# Lipids in sorted microglia from 8-month-old APP knock-in versus control mice (positive mode)

Microglia were sorted from the brains of 8-month-old mice carrying an amyloid precursor protein (APP) knock-in, a model of Alzheimer's disease amyloid pathology, and from age-matched mice without it. Both groups have intact Gpr34. Lipids were measured with a targeted positive-mode LC-MS/MS panel.

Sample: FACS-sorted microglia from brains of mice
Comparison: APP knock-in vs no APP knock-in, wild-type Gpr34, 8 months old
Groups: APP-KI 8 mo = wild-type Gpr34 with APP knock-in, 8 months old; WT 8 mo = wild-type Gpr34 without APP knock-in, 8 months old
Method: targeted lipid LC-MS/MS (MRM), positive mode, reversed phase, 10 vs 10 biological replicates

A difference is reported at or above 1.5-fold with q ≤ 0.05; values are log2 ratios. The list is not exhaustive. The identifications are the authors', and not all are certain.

Of 66 compounds tested, 3 were higher and none lower in “APP-KI 8 mo” than in “WT 8 mo”.

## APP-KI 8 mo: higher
CE 20:4	+0.9
Cer 18:1;O2/18:0	+0.8
Cer 18:1;O2/16:0	+0.6

Cholesteryl arachidonate and two ceramides (d18:1/16:0 and d18:1/18:0) are higher in microglia from APP knock-in mice. Cholesteryl ester and ceramide build-up is a recognised trait of lipid-laden, disease-associated microglia in amyloid models.